Protein abundance in human iPSC-derived cortical neurons (rows 1–262 of 6296)

Induced pluripotent stem cells pooled from three healthy donors were differentiated into cortical neurons by dual SMAD inhibition. These untreated control cultures received only buffer (PBS) for 24 h. The sample is the trypsin-only arm of a limited-proteolysis (LiP-MS) experiment, so it reports ordinary protein abundance rather than structural changes.

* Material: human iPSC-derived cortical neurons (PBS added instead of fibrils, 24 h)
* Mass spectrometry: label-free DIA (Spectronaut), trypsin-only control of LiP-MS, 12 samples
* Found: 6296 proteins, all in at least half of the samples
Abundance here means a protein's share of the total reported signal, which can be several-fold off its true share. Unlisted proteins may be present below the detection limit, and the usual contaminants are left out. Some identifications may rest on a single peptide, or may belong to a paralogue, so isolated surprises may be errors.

| rank | gene | protein | share (ppm) |
| --- | --- | --- | --- |
| 1 | H4C1 | Histone H4 | 36000 |
| 2 | H2BC11/H2BC21 | Histone H2B type 1-J | 34000 |
| 3 | H2AC20/H2AC18 | Histone H2A type 2-C | 33000 |
| 4 | TUBA1A | Tubulin alpha-1A chain | 30000 |
| 5 | ACTB | Actin, cytoplasmic 1 | 28000 |
| 6 | H3C1 | Histone H3.1 | 28000 |
| 7 | H1-4 | Histone H1.4 | 23000 |
| 8 | TUBB4B | Tubulin beta-4B chain | 18000 |
| 9 | H1-5 | Histone H1.5 | 11000 |
| 10 | YWHAZ | 14-3-3 protein zeta/delta | 10000 |
| 11 | TUBB | Tubulin beta chain | 10000 |
| 12 | TUBB2A | Tubulin beta-2A chain | 9700 |
| 13 | VIM | Vimentin | 9500 |
| 14 | H2BC12/H2BC4 | Histone H2B type 1-K | 8600 |
| 15 | EEF1A1 | Elongation factor 1-alpha 1 | 8400 |
| 16 | HNRNPA2B1 | Heterogeneous nuclear ribonucleoproteins A2/B1 | 7200 |
| 17 | PKM | Pyruvate kinase PKM | 6200 |
| 18 | RPS27A | Ubiquitin-ribosomal protein eS31 fusion protein | 6100 |
| 19 | CFL1 | Cofilin-1 | 5400 |
| 20 | MIF | Macrophage migration inhibitory factor | 5400 |
| 21 | GAPDH | Glyceraldehyde-3-phosphate dehydrogenase | 5300 |
| 22 | HSP90AA1 | Heat shock protein HSP 90-alpha | 5200 |
| 23 | TMSB10 | Thymosin beta-10 | 4900 |
| 24 | CKB | Creatine kinase B-type | 4800 |
| 25 | HNRNPA1 | Heterogeneous nuclear ribonucleoprotein A1 | 4600 |
| 26 | TUBB6 | Tubulin beta-6 chain | 4600 |
| 27 | HNRNPK | Heterogeneous nuclear ribonucleoprotein K | 4500 |
| 28 | HSPA8 | Heat shock cognate 71 kDa protein | 4300 |
| 29 | DPYSL3 | Dihydropyrimidinase-related protein 3 | 3700 |
| 30 | HSP90AB1 | Heat shock protein HSP 90-beta | 3600 |
| 31 | PPIA | Peptidyl-prolyl cis-trans isomerase A | 3600 |
| 32 | ENO1 | Alpha-enolase | 3600 |
| 33 | TPI1 | Triosephosphate isomerase | 3500 |
| 34 | STMN1 | Stathmin | 3300 |
| 35 | HNRNPC | Heterogeneous nuclear ribonucleoproteins C1/C2 | 3200 |
| 36 | LDHB | L-lactate dehydrogenase B chain | 3200 |
| 37 | CALM1/CALM2/CALM3 | Calmodulin-1 | 3100 |
| 38 | HNRNPD | Heterogeneous nuclear ribonucleoprotein D0 | 3000 |
| 39 | PRDX2 | Peroxiredoxin-2 | 2900 |
| 40 | PTMA | Prothymosin alpha | 2800 |
| 41 | HNRNPU | Heterogeneous nuclear ribonucleoprotein U | 2800 |
| 42 | MARCKS | Myristoylated alanine-rich C-kinase substrate | 2700 |
| 43 | CRMP1 | Dihydropyrimidinase-related protein 1 | 2600 |
| 44 | DPYSL2 | Dihydropyrimidinase-related protein 2 | 2600 |
| 45 | TUBB2B | Tubulin beta-2B chain | 2500 |
| 46 | TMSB4X | Thymosin beta-4 | 2400 |
| 47 | SERBP1 | SERPINE1 mRNA-binding protein 1 | 2400 |
| 48 | UCHL1 | Ubiquitin carboxyl-terminal hydrolase isozyme L1 | 2400 |
| 49 | MARCKSL1 | MARCKS-related protein | 2300 |
| 50 | SRSF3 | Serine/arginine-rich splicing factor 3 | 2100 |
| 51 | CRABP1 | Cellular retinoic acid-binding protein 1 | 2100 |
| 52 | DDX17 | Probable ATP-dependent RNA helicase DDX17 | 2100 |
| 53 | BASP1 | Brain acid soluble protein 1 | 2100 |
| 54 | GSTP1 | Glutathione S-transferase P | 2100 |
| 55 | HNRNPH1 | Heterogeneous nuclear ribonucleoprotein H | 2000 |
| 56 | YWHAE | 14-3-3 protein epsilon | 2000 |
| 57 | HSP90B1 | Endoplasmin | 1900 |
| 58 | H1-3 | Histone H1.3 | 1900 |
| 59 | ACTA2 | Actin, aortic smooth muscle | 1900 |
| 60 | HMGN2 | Non-histone chromosomal protein HMG-17 | 1800 |
| 61 | TUBB3 | Tubulin beta-3 chain | 1800 |
| 62 | DDX39B | Spliceosome RNA helicase DDX39B | 1800 |
| 63 | PCBP2 | Poly(rC)-binding protein 2 | 1800 |
| 64 | PGK1 | Phosphoglycerate kinase 1 | 1700 |
| 65 | HSPE1 | 10 kDa heat shock protein, mitochondrial | 1700 |
| 66 | PFN1 | Profilin-1 | 1700 |
| 67 | HSPA5 | Endoplasmic reticulum chaperone BiP | 1700 |
| 68 | PEBP1 | Phosphatidylethanolamine-binding protein 1 | 1600 |
| 69 | EIF4A2 | Eukaryotic initiation factor 4A-II | 1600 |
| 70 | YWHAQ | 14-3-3 protein theta | 1600 |
| 71 | NPM1 | Nucleophosmin | 1600 |
| 72 | SFPQ | Splicing factor, proline- and glutamine-rich | 1500 |
| 73 | PTMS | Parathymosin | 1500 |
| 74 | GDI1 | Rab GDP dissociation inhibitor alpha | 1500 |
| 75 | iRT-Kit_WR_fusion |  | 1500 |
| 76 | RPL27A | Large ribosomal subunit protein uL15 | 1500 |
| 77 | ATP5F1B | ATP synthase F(1) complex subunit beta, mitochondrial | 1500 |
| 78 | GNB2 | Guanine nucleotide-binding protein G(I)/G(S)/G(T) subunit beta-2 | 1500 |
| 79 | CCT3 | T-complex protein 1 subunit gamma | 1500 |
| 80 | PDIA3 | Protein disulfide-isomerase A3 | 1500 |
| 81 | SRSF1 | Serine/arginine-rich splicing factor 1 | 1500 |
| 82 | EEF1G | Elongation factor 1-gamma | 1500 |
| 83 | HNRNPDL | Heterogeneous nuclear ribonucleoprotein D-like | 1400 |
| 84 | NCL | Nucleolin | 1400 |
| 85 | H2AZ1/H2AZ2 | Histone H2A.Z | 1400 |
| 86 | NME2 | Nucleoside diphosphate kinase B | 1400 |
| 87 | TUBA8 | Tubulin alpha-8 chain | 1400 |
| 88 | ALDOA | Fructose-bisphosphate aldolase A | 1400 |
| 89 | RPL18 | Large ribosomal subunit protein eL18 | 1400 |
| 90 | HSPA1A/HSPA1B | Heat shock 70 kDa protein 1A | 1400 |
| 91 | HMGB1 | High mobility group protein B1 | 1400 |
| 92 | HSPD1 | 60 kDa heat shock protein, mitochondrial | 1300 |
| 93 | HNRNPM | Heterogeneous nuclear ribonucleoprotein M | 1300 |
| 94 | PGD | 6-phosphogluconate dehydrogenase, decarboxylating | 1300 |
| 95 | LMNB1 | Lamin-B1 | 1300 |
| 96 | ILF2 | Interleukin enhancer-binding factor 2 | 1300 |
| 97 | TXN | Thioredoxin | 1300 |
| 98 | RPS18 | Small ribosomal subunit protein uS13 | 1300 |
| 99 | RAN | GTP-binding nuclear protein Ran | 1300 |
| 100 | MACROH2A1 | Core histone macro-H2A.1 | 1300 |
| 101 | PRDX1 | Peroxiredoxin-1 | 1300 |
| 102 | SRSF7 | Serine/arginine-rich splicing factor 7 | 1300 |
| 103 | CANX | Calnexin | 1300 |
| 104 | YWHAG | 14-3-3 protein gamma | 1200 |
| 105 | RPS3 | Small ribosomal subunit protein uS3 | 1200 |
| 106 | HNRNPR | Heterogeneous nuclear ribonucleoprotein R | 1200 |
| 107 | ERH | Enhancer of rudimentary homolog | 1200 |
| 108 | NES | Nestin | 1200 |
| 109 | TKT | Transketolase | 1200 |
| 110 | MAP1B | Microtubule-associated protein 1B | 1200 |
| 111 | PRDX6 | Peroxiredoxin-6 | 1200 |
| 112 | XRCC6 | X-ray repair cross-complementing protein 6 | 1200 |
| 113 | VCP | Transitional endoplasmic reticulum ATPase | 1200 |
| 114 | MDH2 | Malate dehydrogenase, mitochondrial | 1200 |
| 115 | EEF2 | Elongation factor 2 | 1200 |
| 116 | FUS | RNA-binding protein FUS | 1200 |
| 117 | SET | Protein SET | 1100 |
| 118 | PCBP1 | Poly(rC)-binding protein 1 | 1100 |
| 119 | UBA1 | Ubiquitin-like modifier-activating enzyme 1 | 1100 |
| 120 | H1-2 | Histone H1.2 | 1100 |
| 121 | PDIA6 | Protein disulfide-isomerase A6 | 1100 |
| 122 | MACROH2A2 | Core histone macro-H2A.2 | 1100 |
| 123 | RPS14 | Small ribosomal subunit protein uS11 | 1100 |
| 124 | PGRMC1 | Membrane-associated progesterone receptor component 1 | 1100 |
| 125 | MDH1 | Malate dehydrogenase, cytoplasmic | 1100 |
| 126 | LDHA | L-lactate dehydrogenase A chain | 1100 |
| 127 | HNRNPA3 | Heterogeneous nuclear ribonucleoprotein A3 | 1100 |
| 128 | LMNB2 | Lamin-B2 | 1100 |
| 129 | XRCC5 | X-ray repair cross-complementing protein 5 | 1000 |
| 130 | NONO | Non-POU domain-containing octamer-binding protein | 1000 |
| 131 | ATP5F1A | ATP synthase F(1) complex subunit alpha, mitochondrial | 1000 |
| 132 | SLC25A5 | ADP/ATP translocase 2 | 1000 |
| 133 | MAP2 | Microtubule-associated protein 2 | 1000 |
| 134 | PHGDH | D-3-phosphoglycerate dehydrogenase | 990 |
| 135 | RDX | Radixin | 990 |
| 136 | ACAT2 | Acetyl-CoA acetyltransferase, cytosolic | 990 |
| 137 | HNRNPL | Heterogeneous nuclear ribonucleoprotein L | 990 |
| 138 | MAGI1 | Membrane-associated guanylate kinase, WW and PDZ domain-containing protein 1 | 980 |
| 139 | DBN1 | Drebrin | 980 |
| 140 | HNRNPH3 | Heterogeneous nuclear ribonucleoprotein H3 | 970 |
| 141 | FABP7 | Fatty acid-binding protein, brain | 970 |
| 142 | AHCY | Adenosylhomocysteinase | 950 |
| 143 | RPL14 | Large ribosomal subunit protein eL14 | 930 |
| 144 | ANKRD12 | Ankyrin repeat domain-containing protein 12 | 930 |
| 145 | RPLP2 | Large ribosomal subunit protein P2 | 920 |
| 146 | TMSB15A/TMSB15B | Thymosin beta-15A | 920 |
| 147 | RPL6 | Large ribosomal subunit protein eL6 | 910 |
| 148 | PAFAH1B3 | Platelet-activating factor acetylhydrolase IB subunit alpha1 | 910 |
| 149 | RPS28 | Small ribosomal subunit protein eS28 | 910 |
| 150 | CCT4 | T-complex protein 1 subunit delta | 910 |
| 151 | CALR | Calreticulin | 900 |
| 152 | RPL13 | Large ribosomal subunit protein eL13 | 900 |
| 153 | H1-0 | Histone H1.0 | 900 |
| 154 | DNM3 | Dynamin-3 | 900 |
| 155 | PFN2 | Profilin-2 | 900 |
| 156 | H1-10 | Histone H1.10 | 890 |
| 157 | HMGB2 | High mobility group protein B2 | 890 |
| 158 | RPS25 | Small ribosomal subunit protein eS25 | 890 |
| 159 | PTGES3 | Prostaglandin E synthase 3 | 890 |
| 160 | STIP1 | Stress-induced-phosphoprotein 1 | 880 |
| 161 | SRSF2 | Serine/arginine-rich splicing factor 2 | 870 |
| 162 | PRKDC | DNA-dependent protein kinase catalytic subunit | 860 |
| 163 | RNF114 | E3 ubiquitin-protein ligase RNF114 | 860 |
| 164 | SLC25A3 | Solute carrier family 25 member 3 | 860 |
| 165 | APEX1 | DNA repair nuclease/redox regulator APEX1 | 850 |
| 166 | RBMX | RNA-binding motif protein, X chromosome | 850 |
| 167 | TAGLN3 | Transgelin-3 | 840 |
| 168 | ANP32A | Acidic leucine-rich nuclear phosphoprotein 32 family member A | 840 |
| 169 | RPLP0 | Large ribosomal subunit protein uL10 | 840 |
| 170 | RPL4 | Large ribosomal subunit protein uL4 | 830 |
| 171 | KHSRP | Far upstream element-binding protein 2 | 830 |
| 172 | RPS16 | Small ribosomal subunit protein uS9 | 830 |
| 173 | PAICS | Bifunctional phosphoribosylaminoimidazole carboxylase/phosphoribosylaminoimidazole succinocarboxamide synthetase | 830 |
| 174 | TPM3 | Tropomyosin alpha-3 chain | 830 |
| 175 | PGAM1 | Phosphoglycerate mutase 1 | 830 |
| 176 | TMPO | Lamina-associated polypeptide 2, isoforms beta/gamma | 830 |
| 177 | HNRNPA0 | Heterogeneous nuclear ribonucleoprotein A0 | 830 |
| 178 | CROCC | Rootletin | 820 |
| 179 | DHX9 | ATP-dependent RNA helicase A | 820 |
| 180 | GDI2 | Rab GDP dissociation inhibitor beta | 810 |
| 181 | RPS5 | Small ribosomal subunit protein uS7 | 810 |
| 182 | RPS8 | Small ribosomal subunit protein eS8 | 800 |
| 183 | RPL7A | Large ribosomal subunit protein eL8 | 800 |
| 184 | FSCN1 | Fascin | 800 |
| 185 | RPL28 | Large ribosomal subunit protein eL28 | 790 |
| 186 | ELAVL1 | ELAV-like protein 1 | 790 |
| 187 | RPS13 | Small ribosomal subunit protein uS15 | 790 |
| 188 | FUBP1 | Far upstream element-binding protein 1 | 770 |
| 189 | RPL22 | Large ribosomal subunit protein eL22 | 760 |
| 190 | BANF1 | Barrier-to-autointegration factor | 760 |
| 191 | RPS9 | Small ribosomal subunit protein uS4 | 750 |
| 192 | UBE2N | Ubiquitin-conjugating enzyme E2 N | 750 |
| 193 | RPL8 | Large ribosomal subunit protein uL2 | 750 |
| 194 | TCP1 | T-complex protein 1 subunit alpha | 750 |
| 195 | DYNC1H1 | Cytoplasmic dynein 1 heavy chain 1 | 750 |
| 196 | ST13 | Hsc70-interacting protein | 740 |
| 197 | FLNA | Filamin-A | 740 |
| 198 | FDFT1 | Squalene synthase | 740 |
| 199 | HMGCS1 | Hydroxymethylglutaryl-CoA synthase, cytoplasmic | 740 |
| 200 | HDGFL2 | Hepatoma-derived growth factor-related protein 2 | 720 |
| 201 | YWHAB | 14-3-3 protein beta/alpha | 720 |
| 202 | EIF4A1 | Eukaryotic initiation factor 4A-I | 720 |
| 203 | ISYNA1 | Inositol-3-phosphate synthase 1 | 720 |
| 204 | GANAB | Neutral alpha-glucosidase AB | 710 |
| 205 | DCX | Neuronal migration protein doublecortin | 700 |
| 206 | RPSA | Small ribosomal subunit protein uS2 | 700 |
| 207 | RPL31 | Large ribosomal subunit protein eL31 | 700 |
| 208 | RPL7 | Large ribosomal subunit protein uL30 | 690 |
| 209 | RPS26 | Small ribosomal subunit protein eS26 | 680 |
| 210 | RPL23 | Large ribosomal subunit protein uL14 | 680 |
| 211 | RPL13A | Large ribosomal subunit protein uL13 | 680 |
| 212 | SRSF9 | Serine/arginine-rich splicing factor 9 | 670 |
| 213 | RPS15A | Small ribosomal subunit protein uS8 | 670 |
| 214 | DDAH2 | Putative hydrolase DDAH2 | 670 |
| 215 | KHDRBS1 | KH domain-containing, RNA-binding, signal transduction-associated protein 1 | 670 |
| 216 | H2BC26 | Histone H2B type 3-B | 670 |
| 217 | RAB11B | Ras-related protein Rab-11B | 660 |
| 218 | CIRBP | Cold-inducible RNA-binding protein | 660 |
| 219 | PPIB | Peptidyl-prolyl cis-trans isomerase B | 660 |
| 220 | PPP1CB | Serine/threonine-protein phosphatase PP1-beta catalytic subunit | 650 |
| 221 | PTBP1 | Polypyrimidine tract-binding protein 1 | 650 |
| 222 | CCT8 | T-complex protein 1 subunit theta | 650 |
| 223 | GAP43 | Neuromodulin | 640 |
| 224 | RPS6 | Small ribosomal subunit protein eS6 | 640 |
| 225 | RTN4 | Reticulon-4 | 640 |
| 226 | HP1BP3 | Heterochromatin protein 1-binding protein 3 | 640 |
| 227 | GNB1 | Guanine nucleotide-binding protein G(I)/G(S)/G(T) subunit beta-1 | 630 |
| 228 | RPS2 | Small ribosomal subunit protein uS5 | 630 |
| 229 | NAP1L1 | Nucleosome assembly protein 1-like 1 | 630 |
| 230 | ILF3 | Interleukin enhancer-binding factor 3 | 630 |
| 231 | CNN3 | Calponin-3 | 620 |
| 232 | TRIM28 | Transcription intermediary factor 1-beta | 620 |
| 233 | ENO2 | Gamma-enolase | 620 |
| 234 | SRSF4 | Serine/arginine-rich splicing factor 4 | 620 |
| 235 | DPYSL5 | Dihydropyrimidinase-related protein 5 | 620 |
| 236 | VDAC2 | Non-selective voltage-gated ion channel VDAC2 | 610 |
| 237 | EIF5A | Eukaryotic translation initiation factor 5A-1 | 610 |
| 238 | GLO1 | Lactoylglutathione lyase | 610 |
| 239 | SERPINH1 | Serpin H1 | 600 |
| 240 | VDAC1 | Non-selective voltage-gated ion channel VDAC1 | 600 |
| 241 | ARF3/ARF1 | ADP-ribosylation factor 3 | 600 |
| 242 | NACA | Nascent polypeptide-associated complex subunit alpha, muscle-specific form | 600 |
| 243 | RPL29 | Large ribosomal subunit protein eL29 | 600 |
| 244 | PRDX5 | Peroxiredoxin-5, mitochondrial | 590 |
| 245 | TTN | Titin | 590 |
| 246 | RPS3A | Small ribosomal subunit protein eS1 | 590 |
| 247 | PRDX3 | Thioredoxin-dependent peroxide reductase, mitochondrial | 590 |
| 248 | PARP1 | Poly [ADP-ribose] polymerase 1 | 590 |
| 249 | H2AX | Histone H2AX | 580 |
| 250 | CBLN4 | Cerebellin-4 | 580 |
| 251 | RACK1 | Small ribosomal subunit protein RACK1 | 580 |
| 252 | RCN1 | Reticulocalbin-1 | 580 |
| 253 | RPL5 | Large ribosomal subunit protein uL18 | 580 |
| 254 | RPS21 | Small ribosomal subunit protein eS21 | 580 |
| 255 | RPL19 | Large ribosomal subunit protein eL19 | 580 |
| 256 | RPL36 | Large ribosomal subunit protein eL36 | 570 |
| 257 | PABPC1 | Polyadenylate-binding protein 1 | 570 |
| 258 | ALDOC | Fructose-bisphosphate aldolase C | 570 |
| 259 | SNRPD3 | Small nuclear ribonucleoprotein Sm D3 | 570 |
| 260 | CBX1 | Chromobox protein homolog 1 | 570 |
| 261 | RPL11 | Large ribosomal subunit protein uL5 | 570 |
| 262 | HSPA9 | Stress-70 protein, mitochondrial | 570 |

Histones, tubulins, actin and 14-3-3 zeta lead the list. Neuronal cytoskeletal and growth-cone proteins such as TUBB2B, stathmin, DPYSL2, DPYSL3 and CRMP1 rank highly. Vimentin is also abundant, consistent with some progenitor-like or non-neuronal cells remaining in the differentiated culture.